Title: Protein PHOSPHATE STARVATION RESPONSE 1 (PHR1) in Arabidopsis thaliana

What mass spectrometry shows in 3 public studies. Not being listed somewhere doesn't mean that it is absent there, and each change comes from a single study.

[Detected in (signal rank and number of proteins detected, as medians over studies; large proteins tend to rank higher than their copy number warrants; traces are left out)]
seedling	no. 2900 of 5800 (1 study)
whole plant	no. 5100 of 10000 (1 study)

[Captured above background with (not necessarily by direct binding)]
AtGRP7 RNA-bait pull-down vs empty beads, in pull-downs with beads from nucleoplasmic protein extract of Arabidopsis thaliana: 2.7× (n=4)
AtGRP7 RNA bait pull-down vs empty beads, in AtGRP7 RNA-bait pull-downs from nuclear protein extract of Arabidopsis thaliana seedlings vs empty-bead pull-downs from nuclear protein extract of Arabidopsis thaliana seedlings: quantified only in AtGRP7 RNA bait (n=4)